Caenorhabditis elegans mog-3 Masculinisation Of Germline

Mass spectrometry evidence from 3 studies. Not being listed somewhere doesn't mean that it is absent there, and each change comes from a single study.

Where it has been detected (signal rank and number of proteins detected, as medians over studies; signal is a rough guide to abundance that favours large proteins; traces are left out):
• young adult [rank 3400 of 5400 (1 study)]

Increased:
• ufd-3 mutant vs wild type, in whole Caenorhabditis elegans worms: 2.5× (n=3)

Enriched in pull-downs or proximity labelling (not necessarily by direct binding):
• DAF-16::TurboID pull-down vs control line pull-down, wild-type background, in streptavidin pull-downs of biotinylated proteins from whole Caenorhabditis elegans animals: 47× (n=3)
• DAF-16::TurboID pull-down in daf-2(e1370) vs control line pull-down, in streptavidin pull-downs of biotinylated proteins from whole Caenorhabditis elegans animals: 580× (n=3)